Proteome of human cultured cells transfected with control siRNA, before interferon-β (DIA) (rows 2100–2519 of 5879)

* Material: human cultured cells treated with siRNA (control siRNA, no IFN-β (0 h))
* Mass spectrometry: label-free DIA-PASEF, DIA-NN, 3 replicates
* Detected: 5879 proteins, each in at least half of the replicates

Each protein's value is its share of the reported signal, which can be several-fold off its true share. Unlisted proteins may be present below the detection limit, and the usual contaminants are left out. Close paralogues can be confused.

Protein PML (PML): 110 ppm; Mitochondrial chaperone BCS1 (BCS1L): 110 ppm; Glycine dehydrogenase (decarboxylating), mitochondrial (GLDC): 110 ppm; N-acetyl-D-glucosamine kinase (NAGK): 110 ppm; CD70 antigen (CD70): 110 ppm; Galactosylgalactosylxylosylprotein 3-beta-glucuronosyltransferase 3 (B3GAT3): 110 ppm; Unconventional myosin-XVIIIa (MYO18A): 110 ppm; DNL-type zinc finger protein (DNLZ): 110 ppm; Na(+)/H(+) exchange regulatory cofactor NHE-RF1 (NHERF1): 110 ppm; Transmembrane 9 superfamily member 1 (TM9SF1): 110 ppm; Sorting nexin-6 (SNX6): 110 ppm; Proteasome subunit beta type-5 (PSMB5): 110 ppm; Mitogen-activated protein kinase 9 (MAPK9): 110 ppm; Pre-mRNA-splicing regulator WTAP (WTAP): 110 ppm; Protein GPR107 (GPR107): 110 ppm; Progranulin (GRN): 110 ppm; Retinoblastoma-binding protein 5 (RBBP5): 110 ppm; Dedicator of cytokinesis protein 5 (DOCK5): 110 ppm; Gamma-enolase (ENO2): 110 ppm; PTB domain-containing engulfment adapter protein 1 (GULP1): 110 ppm; RNA-binding protein 47 (RBM47): 110 ppm; Quinone oxidoreductase PIG3 (TP53I3): 110 ppm; Vacuolar fusion protein CCZ1 homolog B (CCZ1B/CCZ1): 110 ppm; Vesicle transport through interaction with t-SNAREs homolog 1B (VTI1B): 110 ppm; Optic atrophy 3 protein (OPA3): 100 ppm; Atlastin-2 (ATL2): 100 ppm; Pleckstrin homology domain-containing family G member 2 (PLEKHG2): 100 ppm; Guanine nucleotide-binding protein G(I)/G(S)/G(O) subunit gamma-12 (GNG12): 100 ppm; AP-1 complex subunit mu-1 (AP1M1): 100 ppm; Metalloreductase STEAP2 (STEAP2): 100 ppm.
Zinc finger CCHC domain-containing protein 8 (ZCCHC8): 100 ppm; U3 small nucleolar RNA-interacting protein 2 (RRP9): 100 ppm; HCLS1-associated protein X-1 (HAX1): 100 ppm; Origin recognition complex subunit 1 (ORC1): 100 ppm; Cleavage and polyadenylation specificity factor subunit 3 (CPSF3): 100 ppm; Large ribosomal subunit protein mL49 (MRPL49): 100 ppm; Ribosomal biogenesis protein LAS1L (LAS1L): 100 ppm; Signal recognition particle subunit SRP72 (SRP72): 100 ppm; Melanoma-associated antigen D2 (MAGED2): 100 ppm; Cleavage stimulation factor subunit 2 tau variant (CSTF2T): 100 ppm; Enoyl-CoA delta isomerase 2 (ECI2): 100 ppm; Glutathione synthetase (GSS): 100 ppm; Nuclear factor 1 C-type (NFIC): 100 ppm; Peptidyl-prolyl cis-trans isomerase H (PPIH): 100 ppm; Multiple inositol polyphosphate phosphatase 1 (MINPP1): 100 ppm; Mitochondrial ribonuclease P catalytic subunit (PRORP): 100 ppm; Melanoma inhibitory activity protein 2 (MIA2): 100 ppm; Protein LSM12 (LSM12): 100 ppm; Clathrin light chain B (CLTB): 100 ppm; PEST proteolytic signal-containing nuclear protein (PCNP): 100 ppm; Sentrin-specific protease 3 (SENP3): 100 ppm; NADH dehydrogenase [ubiquinone] iron-sulfur protein 5 (NDUFS5): 100 ppm; Peripheral plasma membrane protein CASK (CASK): 100 ppm; La-related protein 4 (LARP4): 100 ppm; RNA-binding protein 25 (RBM25): 100 ppm; Carnitine O-palmitoyltransferase 2, mitochondrial (CPT2): 100 ppm; Dynactin subunit 2 (DCTN2): 100 ppm; rRNA methyltransferase 1, mitochondrial (MRM1): 100 ppm; Mothers against decapentaplegic homolog 3 (SMAD3): 100 ppm; Protein CUSTOS (CUSTOS): 100 ppm.
Heparan sulfate 2-O-sulfotransferase 1 (HS2ST1): 100 ppm; General transcription factor 3C polypeptide 1 (GTF3C1): 100 ppm; Splicing factor 3B subunit 6 (SF3B6): 100 ppm; eIF5-mimic protein 2 (BZW1): 100 ppm; Palmitoyl-protein thioesterase ABHD10, mitochondrial (ABHD10): 100 ppm; Interferon-inducible double-stranded RNA-dependent protein kinase activator A (PRKRA): 100 ppm; GRIP and coiled-coil domain-containing protein 2 (GCC2): 100 ppm; Synaptosomal-associated protein 23 (SNAP23): 100 ppm; Double-strand break repair protein MRE11 (MRE11): 100 ppm; Splicing factor 3B subunit 4 (SF3B4): 100 ppm; Rootletin (CROCC): 100 ppm; Acylamino-acid-releasing enzyme (APEH): 100 ppm; All-trans retinoic acid-induced differentiation factor (ATRAID): 100 ppm; Ubiquitin-conjugating enzyme E2 K (UBE2K): 100 ppm; Dynamin-2 (DNM2): 100 ppm; Bifunctional phosphoribosylaminoimidazole carboxylase/phosphoribosylaminoimidazole succinocarboxamide synthetase (PAICS): 100 ppm; Structural maintenance of chromosomes protein 4 (SMC4): 100 ppm; 1-acyl-sn-glycerol-3-phosphate acyltransferase beta (AGPAT2): 100 ppm; Rho GTPase-activating protein 1 (ARHGAP1): 100 ppm; Nuclear envelope pore membrane protein POM 121C (POM121C): 100 ppm; Ras suppressor protein 1 (RSU1): 100 ppm; Transformer-2 protein homolog alpha (TRA2A): 100 ppm; Ubiquilin-4 (UBQLN4): 100 ppm; Ribonucleoprotein PTB-binding 1 (RAVER1): 100 ppm; Aladin (AAAS): 100 ppm; Exosome complex component CSL4 (EXOSC1): 100 ppm; Proliferation marker protein Ki-67 (MKI67): 100 ppm; Superkiller complex protein 8 (SKIC8): 100 ppm; Rab GDP dissociation inhibitor alpha (GDI1): 100 ppm; Ribosomal RNA-processing protein 8 (RRP8): 100 ppm.
COP9 signalosome complex subunit 4 (COPS4): 100 ppm; Pyruvate dehydrogenase phosphatase regulatory subunit, mitochondrial (PDPR): 100 ppm; Core histone macro-H2A.2 (MACROH2A2): 100 ppm; ATP-dependent RNA helicase DDX24 (DDX24): 100 ppm; Ubiquitin carboxyl-terminal hydrolase 10 (USP10): 100 ppm; Nuclear pore complex protein Nup50 (NUP50): 100 ppm; Nucleolar protein 16 (NOP16): 100 ppm; Serine protease HTRA2, mitochondrial (HTRA2): 100 ppm; eIF5-mimic protein 1 (BZW2): 100 ppm; Antiviral innate immune response receptor RIG-I (RIGI): 100 ppm; Acetyl-CoA acetyltransferase, cytosolic (ACAT2): 100 ppm; Erlin-1 (ERLIN1): 100 ppm; Glycogen synthase kinase-3 beta (GSK3B): 100 ppm; Plastin-1 (PLS1): 100 ppm; Vacuolar protein sorting-associated protein VTA1 homolog (VTA1): 100 ppm; U6 snRNA-associated Sm-like protein LSm6 (LSM6): 100 ppm; Exosome complex exonuclease RRP44 (DIS3): 100 ppm; Dynactin subunit 1 (DCTN1): 100 ppm; Scaffold protein ILK (ILK): 100 ppm; Pyridoxal-dependent decarboxylase domain-containing protein 1 (PDXDC1): 100 ppm; Large ribosomal subunit protein mL48 (MRPL48): 100 ppm; Replication factor C subunit 3 (RFC3): 100 ppm; Serine--tRNA ligase, cytoplasmic (SARS1): 100 ppm; LLGL scribble cell polarity complex component 2 (LLGL2): 100 ppm; Centrosomal protein of 85 kDa (CEP85): 100 ppm; ATP synthase mitochondrial F1 complex assembly factor 1 (ATPAF1): 100 ppm; Coiled-coil domain-containing protein 124 (CCDC124): 100 ppm; Epidermal growth factor receptor substrate 15-like 1 (EPS15L1): 100 ppm; 2-methoxy-6-polyprenyl-1,4-benzoquinol methylase, mitochondrial (COQ5): 100 ppm; GMP reductase 2 (GMPR2): 100 ppm.
Probable ribosome biogenesis protein RLP24 (RSL24D1): 100 ppm; Glutamine--fructose-6-phosphate aminotransferase [isomerizing] 2 (GFPT2): 99 ppm; Nucleoside diphosphate kinase, mitochondrial (NME4): 99 ppm; Transmembrane emp24 domain-containing protein 3 (TMED3): 99 ppm; Protein LSM14 homolog A (LSM14A): 99 ppm; Endothelial protein C receptor (PROCR): 99 ppm; Serine/threonine-protein phosphatase 4 catalytic subunit (PPP4C): 99 ppm; Synaptotagmin-1 (SYT1): 99 ppm; Ribosomal protein uL30-like (RPL7L1): 99 ppm; Glycine cleavage system H protein, mitochondrial (GCSH): 99 ppm; Ribosomal protein S6 kinase alpha-3 (RPS6KA3): 99 ppm; Uncharacterized protein C19orf47 (C19orf47): 99 ppm; Uridine 5'-monophosphate synthase (UMPS): 99 ppm; Poly(A)-specific ribonuclease PARN (PARN): 99 ppm; Lysosomal-associated transmembrane protein 4A (LAPTM4A): 99 ppm; ADP-ribosylation factor-like protein 8A (ARL8A): 99 ppm; DCN1-like protein 1 (DCUN1D1): 99 ppm; Galactose mutarotase (GALM): 99 ppm; Cullin-3 (CUL3): 99 ppm; COP9 signalosome complex subunit 3 (COPS3): 99 ppm; NACHT, LRR and PYD domains-containing protein 2 (NLRP2): 99 ppm; FAD synthase (FLAD1): 99 ppm; Retinoic acid-induced protein 3 (GPRC5A): 99 ppm; Iron-sulfur clusters transporter ABCB7, mitochondrial (ABCB7): 98 ppm; Dihydroorotate dehydrogenase (quinone), mitochondrial (DHODH): 98 ppm; Collagen alpha-1(XVIII) chain (COL18A1): 98 ppm; Set1/Ash2 histone methyltransferase complex subunit ASH2 (ASH2L): 98 ppm; Dehydrogenase/reductase SDR family member 1 (DHRS1): 98 ppm; U4/U6 small nuclear ribonucleoprotein Prp31 (PRPF31): 98 ppm; Nuclear cap-binding protein subunit 1 (NCBP1): 98 ppm.
Coiled-coil domain-containing protein 6 (CCDC6): 98 ppm; Cullin-1 (CUL1): 98 ppm; Hepatoma-derived growth factor-related protein 2 (HDGFL2): 98 ppm; Cofilin-2 (CFL2): 98 ppm; Ribosomal oxygenase 1 (RIOX1): 98 ppm; NAD-dependent protein deacetylase sirtuin-3, mitochondrial (SIRT3): 98 ppm; Kinesin light chain 1 (KLC1): 98 ppm; Lipoma-preferred partner (LPP): 98 ppm; Chromobox protein homolog 5 (CBX5): 97 ppm; Polypeptide N-acetylgalactosaminyltransferase 10 (GALNT10): 97 ppm; Crooked neck-like protein 1 (CRNKL1): 97 ppm; Argininosuccinate synthase (ASS1): 97 ppm; Arf-GAP domain and FG repeat-containing protein 1 (AGFG1): 97 ppm; Lysophospholipase-like protein 1 (LYPLAL1): 97 ppm; Gem-associated protein 4 (GEMIN4): 97 ppm; Kinesin-like protein KIF23 (KIF23): 97 ppm; Replication protein A 32 kDa subunit (RPA2): 97 ppm; Thrombospondin-1 (THBS1): 97 ppm; Amyloid beta precursor like protein 2 (APLP2): 97 ppm; Phytanoyl-CoA dioxygenase, peroxisomal (PHYH): 97 ppm; Isovaleryl-CoA dehydrogenase, mitochondrial (IVD): 97 ppm; Cathepsin Z (CTSZ): 97 ppm; Splicing factor 3A subunit 2 (SF3A2): 97 ppm; Peroxisomal membrane protein PEX14 (PEX14): 97 ppm; YTH domain-containing family protein 3 (YTHDF3): 97 ppm; ESF1 homolog (ESF1): 97 ppm; Iron-sulfur cluster assembly enzyme ISCU (ISCU): 97 ppm; CDK5 regulatory subunit-associated protein 2 (CDK5RAP2): 97 ppm; Mucin-5AC (MUC5AC): 97 ppm; Protein arginine methyltransferase NDUFAF7, mitochondrial (NDUFAF7): 97 ppm.
Adenylosuccinate lyase (ADSL): 97 ppm; Enoyl-[acyl-carrier-protein] reductase, mitochondrial (MECR): 97 ppm; Xaa-Pro aminopeptidase 3 (XPNPEP3): 97 ppm; Acidic leucine-rich nuclear phosphoprotein 32 family member E (ANP32E): 96 ppm; Zinc transporter 7 (SLC30A7): 96 ppm; Nuclear receptor coactivator 3 (NCOA3): 96 ppm; Propionyl-CoA carboxylase alpha chain, mitochondrial (PCCA): 96 ppm; Syndecan-1 (SDC1): 96 ppm; Zinc finger CCCH domain-containing protein 14 (ZC3H14): 96 ppm; DNA (cytosine-5)-methyltransferase 1 (DNMT1): 96 ppm; Purine nucleoside phosphorylase (PNP): 96 ppm; Phosphatidylinositol transfer protein beta isoform (PITPNB): 96 ppm; Poly(A) RNA polymerase, mitochondrial (MTPAP): 96 ppm; Epsin-1 (EPN1): 96 ppm; Probable cysteine--tRNA ligase, mitochondrial (CARS2): 96 ppm; mRNA cap guanine-N(7) methyltransferase (RNMT): 96 ppm; DnaJ homolog subfamily C member 7 (DNAJC7): 96 ppm; Cyclin-dependent kinase 11B (CDK11B): 96 ppm; Charged multivesicular body protein 1b (CHMP1B): 96 ppm; Heat shock 70 kDa protein 6 (HSPA6): 96 ppm; Beta-galactosidase (GLB1): 95 ppm; Spermatogenesis-associated protein 20 (SPATA20): 95 ppm; Acyl-protein thioesterase 2 (LYPLA2): 95 ppm; Mitochondrial import inner membrane translocase subunit Tim17-B (TIMM17B): 95 ppm; Pumilio homolog 1 (PUM1): 95 ppm; Periplakin (PPL): 95 ppm; Ras-related GTP-binding protein C (RRAGC): 95 ppm; Synaptobrevin homolog YKT6 (YKT6): 95 ppm; Charged multivesicular body protein 3 (CHMP3): 95 ppm; Methylosome protein WDR77 (WDR77): 95 ppm.
2-iminobutanoate/2-iminopropanoate deaminase (RIDA): 95 ppm; Ras-related protein Ral-B (RALB): 95 ppm; Golgi resident protein GCP60 (ACBD3): 95 ppm; H(+)/Cl(-) exchange transporter 7 (CLCN7): 95 ppm; SUN domain-containing protein 1 (SUN1): 95 ppm; Endothelin-converting enzyme 1 (ECE1): 95 ppm; High mobility group protein HMGI-C (HMGA2): 95 ppm; Lysine-rich nucleolar protein 1 (KNOP1): 94 ppm; Solute carrier family 23 member 2 (SLC23A2): 94 ppm; CTP synthase 2 (CTPS2): 94 ppm; Cleavage and polyadenylation specificity factor subunit 2 (CPSF2): 94 ppm; Large ribosomal subunit protein eL43 (RPL37A): 94 ppm; Membrane cofactor protein (CD46): 94 ppm; GH3 domain-containing protein (GHDC): 94 ppm; Ras-related protein Rab-27A (RAB27A): 94 ppm; DnaJ homolog subfamily C member 1 (DNAJC1): 94 ppm; Ras-related protein Rap-2c (RAP2C): 94 ppm; AP-3 complex subunit delta-1 (AP3D1): 94 ppm; TNF receptor-associated factor 2 (TRAF2): 94 ppm; Translation initiation factor eIF2B subunit epsilon (EIF2B5): 94 ppm; Nucleoporin p58/p45 (NUP58): 94 ppm; Nucleolar protein 6 (NOL6): 94 ppm; Disintegrin and metalloproteinase domain-containing protein 17 (ADAM17): 94 ppm; DNA-directed RNA polymerase I subunit RPA2 (POLR1B): 94 ppm; Mitochondrial fission 1 protein (FIS1): 94 ppm; Serine palmitoyltransferase 2 (SPTLC2): 94 ppm; C-Jun-amino-terminal kinase-interacting protein 4 (SPAG9): 94 ppm; Tumor protein p53-inducible protein 11 (TP53I11): 93 ppm; RNA-binding protein 28 (RBM28): 93 ppm; N-acylneuraminate cytidylyltransferase (CMAS): 93 ppm.
Dystonin (DST): 93 ppm; Sorbitol dehydrogenase (SORD): 93 ppm; Alpha-1,3/1,6-mannosyltransferase ALG2 (ALG2): 93 ppm; Ras-related protein Rab-9A (RAB9A): 93 ppm; Transport and Golgi organization protein 1 homolog (MIA3): 93 ppm; UPF0488 protein C8orf33 (C8orf33): 93 ppm; Dual specificity protein phosphatase 23 (DUSP23): 93 ppm; Derlin-2 (DERL2): 93 ppm; Pentatricopeptide repeat-containing protein 1, mitochondrial (PTCD1): 93 ppm; Serine/arginine-rich splicing factor 10 (SRSF10): 93 ppm; 1-phosphatidylinositol 4,5-bisphosphate phosphodiesterase eta-1 (PLCH1): 93 ppm; Protein ZNRD2 (ZNRD2): 93 ppm; Parafibromin (CDC73): 92 ppm; Cysteine and histidine-rich domain-containing protein 1 (CHORDC1): 92 ppm; Peroxisomal membrane protein PEX13 (PEX13): 92 ppm; Ubiquitin carboxyl-terminal hydrolase isozyme L5 (UCHL5): 92 ppm; Myeloid-associated differentiation marker (MYADM): 92 ppm; Atypical kinase COQ8B, mitochondrial (COQ8B): 92 ppm; Splicing factor, arginine/serine-rich 19 (SCAF1): 92 ppm; Receptor for retinol uptake STRA6 (STRA6): 92 ppm; U1 small nuclear ribonucleoprotein C (SNRPC): 92 ppm; NAD(P)H-hydrate epimerase (NAXE): 92 ppm; Vitamin K epoxide reductase complex subunit 1-like protein 1 (VKORC1L1): 92 ppm; Alanine--tRNA ligase, mitochondrial (AARS2): 92 ppm; Protein mono-ADP-ribosyltransferase PARP4 (PARP4): 92 ppm; Constitutive coactivator of PPAR-gamma-like protein 1 (FAM120A): 92 ppm; Neuronal cell adhesion molecule (NRCAM): 92 ppm; Putative divalent cation/proton antiporter TMEM165 (TMEM165): 92 ppm; Ergosterol biosynthetic protein 28 homolog (ERG28): 92 ppm; Huntingtin-interacting protein 1 (HIP1): 91 ppm.
Phospholipase A-2-activating protein (PLAA): 91 ppm; Endonuclease domain-containing 1 protein (ENDOD1): 91 ppm; Serine/arginine-rich splicing factor 5 (SRSF5): 91 ppm; Alpha-mannosidase 2 (MAN2A1): 91 ppm; Scaffold attachment factor B2 (SAFB2): 91 ppm; Probable phospholipid-transporting ATPase IIA (ATP9A): 91 ppm; Tumor necrosis factor receptor superfamily member 10A (TNFRSF10A): 91 ppm; Deoxynucleotidyltransferase terminal-interacting protein 2 (DNTTIP2): 91 ppm; DNA-directed RNA polymerase I subunit RPA1 (POLR1A): 91 ppm; Coatomer subunit beta (COPB1): 91 ppm; ATP-binding cassette sub-family C member 4 (ABCC4): 91 ppm; Exportin-1 (XPO1): 91 ppm; NADH dehydrogenase [ubiquinone] 1 alpha subcomplex subunit 6 (NDUFA6): 91 ppm; Proteasome inhibitor PI31 subunit (PSMF1): 91 ppm; Tyrosine-protein phosphatase non-receptor type 11 (PTPN11): 91 ppm; NGFI-A-binding protein 2 (NAB2): 91 ppm; CD109 antigen (CD109): 90 ppm; Endoplasmic reticulum-Golgi intermediate compartment protein 2 (ERGIC2): 90 ppm; KN motif and ankyrin repeat domain-containing protein 2 (KANK2): 90 ppm; Something about silencing protein 10 (UTP3): 90 ppm; mRNA export factor RAE1 (RAE1): 90 ppm; Tumor necrosis factor receptor superfamily member 3 (LTBR): 90 ppm; Nuclear transcription factor Y subunit gamma (NFYC): 90 ppm; Alpha-internexin (INA): 90 ppm; Protein tweety homolog 3 (TTYH3): 90 ppm; tRNA N6-adenosine threonylcarbamoyltransferase (OSGEP): 90 ppm; Testin (TES): 90 ppm; Peptidyl-prolyl cis-trans isomerase C (PPIC): 90 ppm; 15-hydroxyprostaglandin dehydrogenase [NAD(+)] (HPGD): 90 ppm; Nucleoporin NUP188 (NUP188): 90 ppm.
Cytochrome c oxidase assembly protein COX20, mitochondrial (COX20): 90 ppm; Dynamin-1-like protein (DNM1L): 90 ppm; Signal recognition particle receptor subunit alpha (SRPRA): 90 ppm; Protein bicaudal C homolog 1 (BICC1): 90 ppm; Adrenodoxin, mitochondrial (FDX1): 90 ppm; Ribitol 5-phosphate transferase FKRP (FKRP): 90 ppm; 26S proteasome non-ATPase regulatory subunit 5 (PSMD5): 89 ppm; Sigma intracellular receptor 2 (TMEM97): 89 ppm; WD repeat-containing protein 3 (WDR3): 89 ppm; Phosphatidylinositol 4-kinase alpha (PI4KA): 89 ppm; Protein IWS1 homolog (IWS1): 89 ppm; Chromosome-associated kinesin KIF4A (KIF4A): 89 ppm; PDZ and LIM domain protein 7 (PDLIM7): 89 ppm; Kinase D-interacting substrate of 220 kDa (KIDINS220): 89 ppm; Rab11 family-interacting protein 1 (RAB11FIP1): 89 ppm; Large ribosomal subunit protein bL28m (MRPL28): 89 ppm; Glycogen [starch] synthase, muscle (GYS1): 89 ppm; Lysosomal protective protein (CTSA): 89 ppm; WD repeat-containing protein 70 (WDR70): 89 ppm; EF-hand domain-containing protein D2 (EFHD2): 89 ppm; Twinfilin-2 (TWF2): 89 ppm; Palmitoyltransferase ZDHHC13 (ZDHHC13): 89 ppm; Gamma-glutamyl hydrolase (GGH): 88 ppm; Peroxisomal membrane protein 11B (PEX11B): 88 ppm; Dehydrogenase/reductase SDR family member 4 (DHRS4): 88 ppm; Protein YIPF3 (YIPF3): 88 ppm; Probable helicase senataxin (SETX): 88 ppm; RNA polymerase II subunit A C-terminal domain phosphatase SSU72 (SSU72): 88 ppm; Ras-related GTP-binding protein A (RRAGA): 88 ppm; Protein flightless-1 homolog (FLII): 88 ppm.
SH3 domain-binding glutamic acid-rich-like protein 3 (SH3BGRL3): 88 ppm; Synaptopodin (SYNPO): 88 ppm; Guanine nucleotide-binding protein G(q) subunit alpha (GNAQ): 88 ppm; Eukaryotic translation initiation factor 5 (EIF5): 88 ppm; C-type lectin domain family 4 member F (CLEC4F): 88 ppm; Sialidase-1 (NEU1): 88 ppm; Fatty acyl-CoA reductase 1 (FAR1): 88 ppm; Caveolae-associated protein 3 (CAVIN3): 88 ppm; Ankyrin repeat and KH domain-containing protein 1 (ANKHD1): 88 ppm; Eukaryotic translation initiation factor 2A (EIF2A): 88 ppm; ADP-sugar pyrophosphatase (NUDT5): 88 ppm; Probable ATP-dependent RNA helicase DDX10 (DDX10): 88 ppm; Anoctamin-6 (ANO6): 88 ppm; Crk-like protein (CRKL): 87 ppm; Mitochondrial mRNA pseudouridine synthase RPUSD3 (RPUSD3): 87 ppm; LYR motif-containing protein 4 (LYRM4): 87 ppm; General transcription factor 3C polypeptide 3 (GTF3C3): 87 ppm; E3 ubiquitin-protein ligase TRIM56 (TRIM56): 87 ppm; Polyisoprenoid diphosphate/phosphate phosphohydrolase PLPP6 (PLPP6): 87 ppm; Transmembrane protein 245 (TMEM245): 87 ppm; Filamin A-interacting protein 1-like (FILIP1L): 87 ppm; Lysophospholipid acyltransferase 5 (LPCAT3): 87 ppm; Protein ELYS (AHCTF1): 87 ppm; Tsukushi (TSKU): 87 ppm; MOB-like protein phocein (MOB4): 87 ppm; Tetraspanin-14 (TSPAN14): 87 ppm; Polypeptide N-acetylgalactosaminyltransferase 4 (GALNT4): 87 ppm; Ubiquitin-like protein NEDD8 (NEDD8): 87 ppm; Casein kinase I isoform alpha (CSNK1A1): 87 ppm; Pachytene checkpoint protein 2 homolog (TRIP13): 87 ppm.
Protein phosphatase 1 regulatory subunit 12A (PPP1R12A): 87 ppm; Nuclear cap-binding protein subunit 2 (NCBP2): 87 ppm; Methanethiol oxidase (SELENBP1): 87 ppm; Ankyrin repeat and LEM domain-containing protein 2 (ANKLE2): 87 ppm; Bystin (BYSL): 87 ppm; Tumor necrosis factor receptor superfamily member 12A (TNFRSF12A): 87 ppm; Structural maintenance of chromosomes protein 3 (SMC3): 86 ppm; Coiled-coil and C2 domain-containing protein 1B (CC2D1B): 86 ppm; Transcriptional regulator ATRX (ATRX): 86 ppm; Dephospho-CoA kinase domain-containing protein (DCAKD): 86 ppm; Actin-like protein 6A (ACTL6A): 86 ppm; Target of Myb1 membrane trafficking protein (TOM1): 86 ppm; Protein kinase C and casein kinase substrate in neurons protein 2 (PACSIN2): 86 ppm; Exostosin-2 (EXT2): 86 ppm; CTP synthase 1 (CTPS1): 86 ppm; Medium-chain acyl-CoA ligase ACSF2, mitochondrial (ACSF2): 86 ppm; Protein SCO2 homolog, mitochondrial (SCO2): 86 ppm; Tetratricopeptide repeat protein 1 (TTC1): 86 ppm; Phosphatidylinositol 4-phosphate 3-kinase C2 domain-containing subunit alpha (PIK3C2A): 86 ppm; Alpha-taxilin (TXLNA): 86 ppm; Palmitoyltransferase ZDHHC5 (ZDHHC5): 86 ppm; Aminopeptidase B (RNPEP): 86 ppm; NEDD8-activating enzyme E1 catalytic subunit (UBA3): 86 ppm; 40-kDa huntingtin-associated protein (F8A1): 86 ppm; Malonate--CoA ligase ACSF3, mitochondrial (ACSF3): 86 ppm; GDP-Man:Man(3)GlcNAc(2)-PP-Dol alpha-1,2-mannosyltransferase (ALG11): 86 ppm; Mitochondrial import inner membrane translocase subunit TIM14 (DNAJC19): 86 ppm; Cyclin-K (CCNK): 86 ppm; Oxaloacetate tautomerase FAHD2A, mitochondrial (FAHD2A): 86 ppm; DnaJ homolog subfamily C member 10 (DNAJC10): 86 ppm.
Ubiquitin-associated protein 2-like (UBAP2L): 86 ppm; Rho-related GTP-binding protein RhoF (RHOF): 86 ppm; Microtubule-actin cross-linking factor 1, isoforms 1/2/3/4/5 (MACF1): 85 ppm; V-type proton ATPase 116 kDa subunit a 3 (TCIRG1): 85 ppm; Signal transducer and activator of transcription 3 (STAT3): 85 ppm; Small integral membrane protein 20 (SMIM20): 85 ppm; Large ribosomal subunit protein mL55 (MRPL55): 85 ppm; Zinc finger MYM-type protein 3 (ZMYM3): 85 ppm; Polyribonucleotide 5'-hydroxyl-kinase Clp1 (CLP1): 85 ppm; Rab3 GTPase-activating protein non-catalytic subunit (RAB3GAP2): 85 ppm; Creatine kinase U-type, mitochondrial (CKMT1A): 85 ppm; RNA polymerase-associated protein RTF1 homolog (RTF1): 85 ppm; Long-chain-fatty-acid--CoA ligase 1 (ACSL1): 85 ppm; RNA-binding protein with multiple splicing (RBPMS): 85 ppm; Beta-1,3-galactosyl-O-glycosyl-glycoprotein beta-1,6-N-acetylglucosaminyltransferase 3 (GCNT3): 85 ppm; Translation initiation factor eIF2B subunit gamma (EIF2B3): 84 ppm; Pirin (PIR): 84 ppm; E3 ubiquitin-protein ligase RBX1 (RBX1): 84 ppm; COP9 signalosome complex subunit 1 (GPS1): 84 ppm; Calcium-transporting ATPase type 2C member 1 (ATP2C1): 84 ppm; Lon protease homolog 2, peroxisomal (LONP2): 84 ppm; Antigen peptide transporter 1 (TAP1): 84 ppm; A-kinase anchor protein 13 (AKAP13): 84 ppm; Sodium bicarbonate cotransporter 3 (SLC4A7): 84 ppm; Charged multivesicular body protein 4a (CHMP4A): 84 ppm; Endoplasmic reticulum lectin 1 (ERLEC1): 84 ppm; THO complex subunit 6 (THOC6): 84 ppm; SURP and G-patch domain-containing protein 2 (SUGP2): 84 ppm; Ethylmalonyl-CoA decarboxylase (ECHDC1): 84 ppm; Peroxisomal bifunctional enzyme (EHHADH): 84 ppm.